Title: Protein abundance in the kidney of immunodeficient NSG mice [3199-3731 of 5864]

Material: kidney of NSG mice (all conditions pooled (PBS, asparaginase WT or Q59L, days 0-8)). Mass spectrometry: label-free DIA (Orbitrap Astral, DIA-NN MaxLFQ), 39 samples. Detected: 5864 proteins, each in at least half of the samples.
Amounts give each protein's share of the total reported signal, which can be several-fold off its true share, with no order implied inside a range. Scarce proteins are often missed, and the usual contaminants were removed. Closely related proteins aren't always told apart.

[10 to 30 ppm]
Aamp, Angio-associated migratory cell protein
Abca3, Phospholipid-transporting ATPase ABCA3
Abcb10, ATP-binding cassette sub-family B member 10, mitochondrial
Abcc2, ATP-binding cassette sub-family C member 2
Abhd1, Protein ABHD1
Abhd3, Phospholipase ABHD3
Acaca, Acetyl-CoA carboxylase 1
Acp2, Lysosomal acid phosphatase
Acp5, Tartrate-resistant acid phosphatase type 5
Actr10, Actin-related protein 10
Actr1b, Beta-centractin
Add2, Beta-adducin
Adgrl2, Adhesion G protein-coupled receptor L2
Adipoq, Adiponectin
Adnp, Activity-dependent neuroprotector homeobox protein
Agfg2, Arf-GAP domain and FG repeat-containing protein 2
AI182371, Expressed sequence AI182371
Aif1, Allograft inflammatory factor 1
Akap10, A-kinase anchor protein 10, mitochondrial
Akt2, RAC-beta serine/threonine-protein kinase
Alcam, CD166 antigen
Ambp, Protein AMBP
Ampd2, AMP deaminase 2
Ank2, Ankyrin-2
Ankib1, Ankyrin repeat and IBR domain-containing protein 1
Ankrd44, Serine/threonine-protein phosphatase 6 regulatory ankyrin repeat subunit B
Ap3s2, AP-3 complex subunit sigma-2
Apob, Apolipoprotein B-100
Arap1, Arf-GAP with Rho-GAP domain, ANK repeat and PH domain-containing protein 1
Arf2, ADP-ribosylation factor 2
Arfgef1, Brefeldin A-inhibited guanine nucleotide-exchange protein 1
Arfip2, Arfaptin-2
Arglu1, Arginine and glutamate-rich protein 1
Arhgap10, Rho GTPase-activating protein 10
Arhgap27, Rho GTPase-activating protein 27
Arhgap32, Rho GTPase-activating protein 32
Arhgef11, Rho guanine nucleotide exchange factor 11
Armt1, Damage-control phosphatase ARMT1
Arvcf, Splicing regulator ARVCF
Asap1, Arf-GAP with SH3 domain, ANK repeat and PH domain-containing protein 1
Ascc1, Activating signal cointegrator 1 complex subunit 1
Ash2l, Set1/Ash2 histone methyltransferase complex subunit ASH2
Asrgl1, Isoaspartyl peptidase/L-asparaginase
Atad2b, ATPase family, AAA domain containing 2B
Atp11c, Phospholipid-transporting ATPase 11C
Atp6v0d2, V-type proton ATPase subunit d 2
Atp9a, Probable phospholipid-transporting ATPase IIA
Baz1b, Tyrosine-protein kinase BAZ1B
Bicd2, Protein bicaudal D homolog 2
Birc6, Dual E2 ubiquitin-conjugating enzyme/E3 ubiquitin-protein ligase BIRC6
Bloc1s1, Biogenesis of lysosome-related organelles complex 1 subunit 1
Bloc1s5, Biogenesis of lysosome-related organelles complex 1 subunit 5
Bltp3b, Bridge-like lipid transfer protein family member 3B
Bnip3, BCL2/adenovirus E1B 19 kDa protein-interacting protein 3
Bnip3l, BCL2/adenovirus E1B 19 kDa protein-interacting protein 3-like
Bod1l, Biorientation of chromosomes in cell division protein 1-like 1
Brcc3, Lys-63-specific deubiquitinase BRCC36
Bud31, Protein BUD31 homolog
Ca14, Carbonic anhydrase 14
Cadm1, Cell adhesion molecule 1
Cars2, Probable cysteine--tRNA ligase, mitochondrial
Ccdc12, Coiled-coil domain-containing protein 12
Ccdc186, Coiled-coil domain-containing protein 186
Ccdc25, Coiled-coil domain-containing protein 25
Ccdc43, Coiled-coil domain-containing protein 43
Ccdc47, PAT complex subunit CCDC47
Ccdc50, Coiled-coil domain-containing protein 50
Ccdc51, Mitochondrial potassium channel
Cct6b, T-complex protein 1 subunit zeta-2
Cd82, CD82 antigen
Cdc42ep1, Cdc42 effector protein 1
Cdc42ep4, Cdc42 effector protein 4
Cdk4, Cyclin-dependent kinase 4
Cdk5, Cyclin-dependent kinase 5
Cdk5rap3, CDK5 regulatory subunit-associated protein 3
Cfd, Complement factor D
Chac2, Putative glutathione-specific gamma-glutamylcyclotransferase 2
Chchd2, Coiled-coil-helix-coiled-coil-helix domain-containing protein 2
Chchd7, Coiled-coil-helix-coiled-coil-helix domain-containing protein 7
Chid1, Chitinase domain-containing protein 1
Chmp2a, Charged multivesicular body protein 2a
Ciao3, Cytosolic iron-sulfur assembly component 3
Ckap4, Cytoskeleton-associated protein 4
Ckap5, Cytoskeleton-associated protein 5
Clcc1, Chloride channel CLIC-like protein 1
Clcn3, H(+)/Cl(-) exchange transporter 3
Clcn5, H(+)/Cl(-) exchange transporter 5
Clptm1, Putative lipid scramblase CLPTM1
Cmah, Cytidine monophosphate-N-acetylneuraminic acid hydroxylase
Cmtm6, CKLF-like MARVEL transmembrane domain-containing protein 6
Cnpy3, Protein canopy homolog 3
Colgalt1, Procollagen galactosyltransferase 1
Cpb2, Carboxypeptidase B2
Cpd, Carboxypeptidase D
Cr1l, Complement component receptor 1-like protein
Csk, Tyrosine-protein kinase CSK
Cspg4, Chondroitin sulfate proteoglycan 4
Cstf1, Cleavage stimulation factor subunit 1
Cttnbp2nl, CTTNBP2 N-terminal-like protein
Cux1, Homeobox protein cut-like 1
Cxadr, Coxsackievirus and adenovirus receptor homolog
Cyp4a12b, Cytochrome P450 4A12B
Ddo, D-aspartate oxidase
Deptor, DEP domain-containing mTOR-interacting protein
Dffa, DNA fragmentation factor subunit alpha
Dhrs7, Dehydrogenase/reductase SDR family member 7
Dhx29, ATP-dependent RNA helicase DHX29
Diaph2, Protein diaphanous homolog 2
Dmac2l, ATP synthase subunit s, mitochondrial
Dmxl1, DmX-like protein 1
Dmxl2, DmX-like protein 2
Dnah5, Dynein axonemal heavy chain 5
Dnajb12, DnaJ homolog subfamily B member 12
Dnajc8, DnaJ homolog subfamily C member 8
Dnajc9, DnaJ homolog subfamily C member 9
Dnm3, Dynamin-3
Dnttip2, Deoxynucleotidyltransferase terminal-interacting protein 2
Dock1, Dedicator of cytokinesis protein 1
Dpp8, Dipeptidyl peptidase 8
Dpp9, Dipeptidyl peptidase 9
Dtymk, Thymidylate kinase
Duox2, NAD(P)H oxidase (H2O2-forming)
Ears2, Nondiscriminating glutamyl-tRNA synthetase EARS2, mitochondrial
Ecpas, Proteasome adapter and scaffold protein ECM29
Edc3, Enhancer of mRNA-decapping protein 3
Efemp1, EGF-containing fibulin-like extracellular matrix protein 1
Efl1, Elongation factor-like GTPase 1
Eif2b4, Translation initiation factor eIF2B subunit delta
Elp2, Elongator complex protein 2
Emc7, Endoplasmic reticulum membrane protein complex subunit 7
Eng, Endoglin
Enpp4, Bis(5'-adenosyl)-triphosphatase enpp4
Entpd1, Ectonucleoside triphosphate diphosphohydrolase 1
Ergic1, Endoplasmic reticulum-Golgi intermediate compartment protein 1
Exoc3l2, Exocyst complex component 3-like 2
Exoc4, Exocyst complex component 4
Exoc8, Exocyst complex component 8
Exosc9, Exosome complex component RRP45
F9, Coagulation factor IX
Fam83h, Protein FAM83H
Fam91a1, Protein FAM91A1
Fars2, Phenylalanine--tRNA ligase, mitochondrial
Fbln1, Fibulin-1
Fbxo7, F-box only protein 7
Fdps, Farnesyl pyrophosphate synthase
Fkbp7, Peptidyl-prolyl cis-trans isomerase FKBP7
Flad1, FAD synthase
Frmd8, FERM domain-containing protein 8
Fscn1, Fascin
Fuca2, Plasma alpha-L-fucosidase
Fxr2, RNA-binding protein FXR2
Fyco1, FYVE and coiled-coil domain-containing protein 1
Gab1, GRB2-associated-binding protein 1
Gabarapl1, Gamma-aminobutyric acid receptor-associated protein-like 1
Gabarapl2, Gamma-aminobutyric acid receptor-associated protein-like 2
Gatad2b, Transcriptional repressor p66-beta
Gba1, Lysosomal acid glucosylceramidase
Gcc1, GRIP and coiled-coil domain-containing protein 1
Gde1, Glycerophosphodiester phosphodiesterase 1
Get4, Golgi to ER traffic protein 4 homolog
Ggt5, Glutathione hydrolase 5 proenzyme
Gmppa, Mannose-1-phosphate guanylyltransferase regulatory subunit alpha
Gne, Bifunctional UDP-N-acetylglucosamine 2-epimerase/N-acetylmannosamine kinase
Golga1, Golgin subfamily A member 1
Golga5, Golgin subfamily A member 5
Golim4, Golgi integral membrane protein 4
Gstm7, Glutathione S-transferase Mu 7
Gtf3c4, General transcription factor 3C polypeptide 4
Guca2b, Guanylate cyclase activator 2B
H2-K1, H-2 class I histocompatibility antigen, K-B alpha chain
H2ac20/Hist2h2aa1, Histone H2A type 2-C
Hacd3, Very-long-chain (3R)-3-hydroxyacyl-CoA dehydratase 3
Hcls1, Hematopoietic lineage cell-specific protein
Hectd1, E3 ubiquitin-protein ligase HECTD1
Hectd3, E3 ubiquitin-protein ligase HECTD3
Hip1, Huntingtin-interacting protein 1
Hip1r, Huntingtin-interacting protein 1-related protein
Hmox1, Heme oxygenase 1
Hnf1a, Hepatocyte nuclear factor 1-alpha
Hook1, Protein Hook homolog 1
Hook2, Protein Hook homolog 2
Hspa12b, Heat shock 70 kDa protein 12B
Htra1, Serine protease HTRA1
Iba57, Iron-sulfur cluster assembly factor IBA57, mitochondrial
Idnk, Probable gluconokinase
Ift74, Intraflagellar transport protein 74 homolog
Igf2bp1, Insulin-like growth factor 2 mRNA-binding protein 1
Igfals, Insulin-like growth factor-binding protein complex acid labile subunit
Ilvbl, 2-hydroxyacyl-CoA lyase 2
Inpp1, Inositol polyphosphate 1-phosphatase
Inpp5a, Inositol polyphosphate-5-phosphatase A
Iqsec1, IQ motif and SEC7 domain-containing protein 1
Irf2bp2, Interferon regulatory factor 2-binding protein 2
Irf2bpl, Probable E3 ubiquitin-protein ligase IRF2BPL
Irf3, Interferon regulatory factor 3
Isy1, Pre-mRNA-splicing factor ISY1 homolog
Isyna1, Inositol-3-phosphate synthase 1
Itfg1, T-cell immunomodulatory protein
Itgav, Integrin alpha-V
Jagn1, Protein jagunal homolog 1
Kank1, KN motif and ankyrin repeat domains 1
Katnal1, Katanin p60 ATPase-containing subunit A-like 1
Kctd10, BTB/POZ domain-containing adapter for CUL3-mediated RhoA degradation protein 3
Kctd17, Potassium channel tetramerisation domain containing 17
Kidins220, Kinase D-interacting substrate of 220 kDa
Kif1c, Kinesin-like protein KIF1C
Kif3b, Kinesin-like protein KIF3B
Klc1, Kinesin light chain 1
Klkb1, Plasma kallikrein
Kmt2e, Inactive histone-lysine N-methyltransferase 2E
Kng2, HMW kininogen-II
Larp7, La-related protein 7
Lcmt1, Leucine carboxyl methyltransferase 1
Letmd1, LETM1 domain-containing protein 1
Lgals9, Galectin-9
Lmcd1, LIM and cysteine-rich domains protein 1
Lnpep, Leucyl-cystinyl aminopeptidase
Lpl, Lipoprotein lipase
Lrrc57, Leucine-rich repeat-containing protein 57
Lrrc8a, Volume-regulated anion channel subunit LRRC8A
Lsm6, U6 snRNA-associated Sm-like protein LSm6
Lsr, Lipolysis-stimulated lipoprotein receptor
Luzp1, Leucine zipper protein 1
Lyrm2, LYR motif-containing protein 2
Lyz2, Lysozyme C-2
Magt1, Dolichyl-diphosphooligosaccharide--protein glycosyltransferase subunit MAGT1
Man2b2, Epididymis-specific alpha-mannosidase
Map1a, Microtubule-associated protein 1A
Map2k6, Dual specificity mitogen-activated protein kinase kinase 6
Mark3, MAP/microtubule affinity-regulating kinase 3
Me2, NAD-dependent malic enzyme, mitochondrial
Mettl9, Protein-L-histidine N-pros-methyltransferase
Mfn2, Mitofusin-2
Mgat3, Beta-1,4-mannosyl-glycoprotein 4-beta-N-acetylglucosaminyltransferase
Mgst1, Microsomal glutathione S-transferase 1
Mindy2, Ubiquitin carboxyl-terminal hydrolase MINDY-2
Mink1, Misshapen-like kinase 1
Misp, Mitotic interactor and substrate of PLK1
Mmab, Corrinoid adenosyltransferase MMAB
Mpdz, Multiple PDZ domain protein
Mrpl16, Large ribosomal subunit protein uL16m
Mrpl2, Large ribosomal subunit protein uL2m
Mrpl20, Large ribosomal subunit protein bL20m
Mrpl23, Large ribosomal subunit protein uL23m
Mrps21, Small ribosomal subunit protein bS21m
Mrps35, Small ribosomal subunit protein mS35
Mrps7, Small ribosomal subunit protein uS7m
Msh2, DNA mismatch repair protein Msh2
Mtif2, Translation initiation factor IF-2, mitochondrial
Mtm1, Myotubularin
Mtmr3, Phosphatidylinositol-3,5-bisphosphate 3-phosphatase MTMR3
Mtpap, Poly(A) RNA polymerase, mitochondrial
Mtr, Methionine synthase
Mtrex, Exosome RNA helicase MTR4
Mtrf1l, Peptide chain release factor 1-like, mitochondrial
Mtx3, Metaxin
Myo7a, Unconventional myosin-VIIa
Myof, Myoferlin
Naa20, N-alpha-acetyltransferase 20
Naa25, N-alpha-acetyltransferase 25, NatB auxiliary subunit
Nae1, NEDD8-activating enzyme E1 regulatory subunit
Ncoa2, Nuclear receptor coactivator 2
Nek7, Serine/threonine-protein kinase Nek7
Nek9, Serine/threonine-protein kinase Nek9
Nelfe, Negative elongation factor E
Nemf, Ribosome quality control complex subunit NEMF
Nexn, Nexilin
Nfia, Nuclear factor 1 A-type
Ngef, Ephexin-1
Ngrn, Neugrin
Nhsl2, NHS-like protein 2
Niban2, Protein Niban 2
Nmrk1, Nicotinamide riboside kinase 1
Nom1, Nucleolar MIF4G domain-containing protein 1
Nploc4, Nuclear protein localization protein 4 homolog
Nudcd1, NudC domain-containing protein 1
Nudcd3, NudC domain-containing protein 3
Nufip2, FMR1-interacting protein NUFIP2
Nup133, Nuclear pore complex protein Nup133
Nup153, Nuclear pore complex protein Nup153
Nup205, Nucleoporin 205
Nxn, Nucleoredoxin
Odr4, Protein odr-4 homolog
Oga, Protein O-GlcNAcase
Ormdl2, ORM1-like protein 2
Ovca2, Esterase OVCA2
P2rx4, P2X purinoceptor 4
Pard3, Partitioning defective 3 homolog
Pars2, Probable proline--tRNA ligase, mitochondrial
Pbxip1, Pre-B-cell leukemia transcription factor-interacting protein 1
Pcgf6, Polycomb group RING finger protein 6
Pcm1, Pericentriolar material 1 protein
Pcmtd2, Protein-L-isoaspartate O-methyltransferase domain-containing protein 2
Pcnt, Pericentrin
Pcp4l1, Purkinje cell protein 4-like protein 1
Pctp, Phosphatidylcholine transfer protein
Pde3b, cGMP-inhibited 3',5'-cyclic phosphodiesterase 3B
Pde4dip, Myomegalin
Pde6d, Retinal rod rhodopsin-sensitive cGMP 3',5'-cyclic phosphodiesterase subunit delta
Pdlim3, PDZ and LIM domain protein 3
Pdpr, Pyruvate dehydrogenase phosphatase regulatory subunit, mitochondrial
Pds5a, Sister chromatid cohesion protein PDS5 homolog A
Pds5b, Sister chromatid cohesion protein PDS5 homolog B
Pdzd11, PDZ domain-containing protein 11
Pdzd2, PDZ domain-containing protein 2
Pex1, Peroxisomal ATPase PEX1
Pfkfb2, 6-phosphofructo-2-kinase/fructose-2,6-bisphosphatase 2
Pgs1, CDP-diacylglycerol--glycerol-3-phosphate 3-phosphatidyltransferase, mitochondrial
Phactr2, Phosphatase and actin regulator
Phldb1, Pleckstrin homology-like domain family B member 1
Phyhipl, Phytanoyl-CoA hydroxylase-interacting protein-like
Pigr, Polymeric immunoglobulin receptor
Pik3c2a, Phosphatidylinositol 4-phosphate 3-kinase C2 domain-containing subunit alpha
Pik3c3, Phosphatidylinositol 3-kinase catalytic subunit type 3
Plbd1, Phospholipase B-like 1
Plcd1, 1-phosphatidylinositol 4,5-bisphosphate phosphodiesterase delta-1
Plcg2, 1-phosphatidylinositol 4,5-bisphosphate phosphodiesterase gamma-2
Pld3, 5'-3' exonuclease PLD3
Plekha5, Pleckstrin homology domain containing, family A member 5
Plod3, Multifunctional procollagen lysine hydroxylase and glycosyltransferase LH3
Poglut1, Protein O-glucosyltransferase 1
Pomp, Proteasome maturation protein
Pon1, Serum paraoxonase/arylesterase 1
Pon2, Serum paraoxonase/arylesterase 2
Pon3, Serum paraoxonase/lactonase 3
Ppat, Amidophosphoribosyltransferase
Ppig, Peptidyl-prolyl cis-trans isomerase G
Ppil3, Peptidyl-prolyl cis-trans isomerase-like 3
Ppm1f, Protein phosphatase 1F
Ppox, Protoporphyrinogen oxidase
Ppp1r12b, Protein phosphatase 1 regulatory subunit 12B
Ppp1r18, Phostensin
Ppp1r2, Protein phosphatase inhibitor 2
Ppp1r8, Nuclear inhibitor of protein phosphatase 1
Ppp2r5a, Serine/threonine-protein phosphatase 2A 56 kDa regulatory subunit alpha isoform
Ppp2r5d, Serine/threonine-protein phosphatase 2A 56 kDa regulatory subunit
Ppp4c, Serine/threonine-protein phosphatase 4 catalytic subunit
Ppp6c, Serine/threonine-protein phosphatase 6 catalytic subunit
Prcp, Lysosomal Pro-X carboxypeptidase
Prkaa1, 5'-AMP-activated protein kinase catalytic subunit alpha-1
Prkra, Interferon-inducible double-stranded RNA-dependent protein kinase activator A
Prpf3, U4/U6 small nuclear ribonucleoprotein Prp3
Prune1, Exopolyphosphatase PRUNE1
Psmb10, Proteasome subunit beta type-10
Psmg1, Proteasome assembly chaperone 1
Psmg3, Proteasome assembly chaperone 3
Ptp4a2, Protein tyrosine phosphatase type IVA 2
Ptpn1, Tyrosine-protein phosphatase non-receptor type 1
Ptpn13, Tyrosine-protein phosphatase non-receptor type 13
Ptprd, Receptor-type tyrosine-protein phosphatase delta
Ptprg, Receptor-type tyrosine-protein phosphatase gamma
Pum1, Pumilio homolog 1
Pus1, Pseudouridylate synthase 1 homolog
Pwp1, Periodic tryptophan protein 1 homolog
Pxk, PX domain-containing protein kinase-like protein
Qsox1, Sulfhydryl oxidase 1
Rab17, Ras-related protein Rab-17
Rab23, Ras-related protein Rab-23
Rab32, Ras-related protein Rab-32
Rab34, Ras-related protein Rab-34
Rab3gap2, Rab3 GTPase-activating protein non-catalytic subunit
Rabepk, Rab9 effector protein with kelch motifs
Rad21, Double-strand-break repair protein rad21 homolog
Ralb, Ras-related protein Ral-B
Raph1, Ras association (RalGDS/AF-6) and pleckstrin homology domains 1
Rassf8, Ras association domain-containing protein 8
Rbm22, Pre-mRNA-splicing factor RBM22
Rbm34, RNA-binding protein 34
Rbm6, RNA binding motif protein 6
Rcc2, Protein RCC2
Rdh10, Retinol dehydrogenase 10
Rela, Transcription factor p65
Relch, RAB11-binding protein RELCH
Reps2, RalBP1-associated Eps domain-containing protein 2
Retn, Resistin
Retsat, All-trans-retinol 13,14-reductase
Rfk, Riboflavin kinase
Ripk1, Receptor-interacting serine/threonine-protein kinase 1
Rogdi, Protein rogdi homolog
Rpl11, Large ribosomal subunit protein uL5
Rpp30, Ribonuclease P protein subunit p30
Rps6ka1, Ribosomal protein S6 kinase alpha-1
Rsrc2, Arginine/serine-rich coiled-coil protein 2
RtcA, RNA 3'-terminal phosphate cyclase
Rwdd4, RWD domain-containing protein 4
Saa1, Serum amyloid A-1 protein
Saa2, Serum amyloid A-2 protein
Samd9l, Sterile alpha motif domain-containing protein 9-like
Sars2, Serine--tRNA ligase, mitochondrial
Sbf1, Myotubularin-related protein 5
Scaf11, SR-related CTD-associated factor 11
Sde2, Splicing regulator SDE2
Sdhaf1, Succinate dehydrogenase assembly factor 1, mitochondrial
Sec14l2, SEC14-like protein 2
Seh1l, Nucleoporin SEH1
Sema4d, Semaphorin-4D
Septin4, Septin-4
Serpine2, Glia-derived nexin
Sfxn2, Sideroflexin-2
Sfxn5, Sideroflexin-5
Sh2b1, SH2B adapter protein 1
Shroom2, Protein Shroom2
Sigirr, Single Ig IL-1-related receptor
Sipa1l1, Signal-induced proliferation-associated 1-like protein 1
Sirpa, Tyrosine-protein phosphatase non-receptor type substrate 1
Skic8, Superkiller complex protein 8
Slc13a2, Solute carrier family 13 member 2
Slc16a7, Monocarboxylate transporter 2
Slc22a7, Solute carrier family 22 member 7
Slc25a16, Solute carrier family 25 member 16
Slc25a17, Peroxisomal membrane protein PMP34
Slc25a35, Solute carrier family 25 member 35
Slc25a51, Mitochondrial nicotinamide adenine dinucleotide transporter SLC25A51
Slc2a5, Solute carrier family 2, facilitated glucose transporter member 5
Slc35a3, UDP-N-acetylglucosamine transporter
Slc5a11, Sodium/myo-inositol cotransporter 2
Slc6a8, Sodium- and chloride-dependent creatine transporter 1
Slc9a3, Sodium/hydrogen exchanger 3
Slmap, Sarcolemmal membrane-associated protein
Sltm, SAFB-like transcription modulator
Smad2, Mothers against decapentaplegic homolog 2
Smcr8, Guanine nucleotide exchange protein SMCR8
Smtn, Smoothelin
Smyd5, Protein-lysine N-trimethyltransferase SMYD5
Snrpb, Small nuclear ribonucleoprotein-associated protein B
Snrpf, Small nuclear ribonucleoprotein F
Sntb1, Beta-1-syntrophin
Snx13, Sorting nexin-13
Spcs2, Signal peptidase complex subunit 2
Specc1, Cytospin-B
Srm, Spermidine synthase
Srp14, Signal recognition particle 14 kDa protein
Srpra, Signal recognition particle receptor subunit alpha
Srprb, Signal recognition particle receptor subunit beta
Srrm1, Serine/arginine repetitive matrix protein 1
Ssu72, RNA polymerase II subunit A C-terminal domain phosphatase SSU72
St14, Suppressor of tumorigenicity 14 protein homolog
Stard7, StAR-related lipid transfer protein 7, mitochondrial
Steap3, Metalloreductase STEAP3
Stim1, Stromal interaction molecule 1
Stk10, Serine/threonine-protein kinase 10
Stom, Stomatin
Strbp, Spermatid perinuclear RNA-binding protein
Strn, Striatin
Strn3, Striatin-3
Stx17, Syntaxin-17
Stx4, Syntaxin-4
Stx5, Syntaxin-5
Stx6, Syntaxin-6
Stxbp4, Syntaxin-binding protein 4
Sumf2, Inactive C-alpha-formylglycine-generating enzyme 2
Syne1, Nesprin-1
Synj1, Synaptojanin-1
Synpo2, Synaptopodin-2
Sytl4, Synaptotagmin-like protein 4
Tacc1, Transforming acidic coiled-coil-containing protein 1
Tamm41, Phosphatidate cytidylyltransferase, mitochondrial
Tanc2, Protein TANC2
Tars2, Threonine--tRNA ligase, mitochondrial
Tbc1d5, TBC1 domain family member 5
Tcof1, Treacle protein
Tdrp, Testis development-related protein
Tes, Testin
Tfb1m, Dimethyladenosine transferase 1, mitochondrial
Thbd, Thrombomodulin
Thoc1, THO complex subunit 1
Thoc2, THO complex subunit 2
Timm23, Mitochondrial import inner membrane translocase subunit Tim23
Timmdc1, Complex I assembly factor TIMMDC1, mitochondrial
Tm9sf3, Transmembrane 9 superfamily member 3
Tmed5, Transmembrane emp24 domain-containing protein 5
Tmem11, Transmembrane protein 11, mitochondrial
Tmem175, Endosomal/lysosomal proton channel TMEM175
Tmem176b, Transmembrane protein 176B
Tmem214, Transmembrane protein 214
Tmem82, Transmembrane protein 82
Tmod1, Tropomodulin-1
Tmx4, Thioredoxin-related transmembrane protein 4
Tns2, Tensin-2
Tp53bp1, TP53-binding protein 1
Tpcn1, Two pore calcium channel protein 1
Trabd, TraB domain-containing protein
Trappc11, Trafficking protein particle complex subunit 11
Treh, Trehalase
Trim2, Tripartite motif-containing protein 2
Trim47, E3 ubiquitin-protein ligase TRIM47
Trim56, E3 ubiquitin-protein ligase TRIM56
Trip10, Cdc42-interacting protein 4
Tspan14, Tetraspanin-14
Tstd3, Thiosulfate sulfurtransferase/rhodanese-like domain-containing protein 3
Ttc1, Tetratricopeptide repeat protein 1
Tubg1, Tubulin gamma-1 chain
Twf2, Twinfilin-2
Txlna, Alpha-taxilin
Tysnd1, Peroxisomal leader peptide-processing protease
Uba6, Ubiquitin-like modifier-activating enzyme 6
Ube2h, Ubiquitin-conjugating enzyme E2 H
Ube2o, (E3-independent) E2 ubiquitin-conjugating enzyme UBE2O
Ubfd1, Ubiquitin domain-containing protein UBFD1
Ublcp1, Ubiquitin-like domain-containing CTD phosphatase 1
Ubr4, E3 ubiquitin-protein ligase UBR4
Ugt2b1, UDP-glucuronosyltransferase
Uroc1, Urocanate hydratase
Usp24, Ubiquitin carboxyl-terminal hydrolase 24
Usp39, Ubiquitin carboxyl-terminal hydrolase 39
Vasp, Vasodilator-stimulated phosphoprotein
Vps11, Vacuolar protein sorting-associated protein 11 homolog
Vps13a, Intermembrane lipid transfer protein VPS13A
Vps13d, Vacuolar protein sorting 13D
Vps33b, Vacuolar protein sorting-associated protein 33B
Vps45, Vacuolar protein sorting-associated protein 45
Vps4a, Vacuolar protein sorting-associated protein 4A
Vps50, Syndetin
Vps51, Vacuolar protein sorting-associated protein 51 homolog
Vps52, Vacuolar protein sorting-associated protein 52 homolog
Vta1, Vacuolar protein sorting-associated protein VTA1 homolog
Washc1, WASH complex subunit 1
Washc4, WASH complex subunit 4
Wdfy3, WD repeat and FYVE domain-containing protein 3
Wdr11, WD repeat-containing protein 11
Wdr13, WD repeat-containing protein 13
Wdr33, pre-mRNA 3' end processing protein WDR33
Wdr37, WD repeat-containing protein 37
Wdr44, WD repeat-containing protein 44
Wdr55, WD repeat-containing protein 55
Wdr82, WD repeat-containing protein 82
Wwc2, Protein WWC2
Xpo1, Exportin-1
Xpot, Exportin-T
Ylpm1, YLP motif-containing protein 1
Zc3h14, Zinc finger CCCH domain-containing protein 14
Zc3h4, Zinc finger CCCH domain-containing protein 4
Znfx1, NFX1-type zinc finger-containing protein 1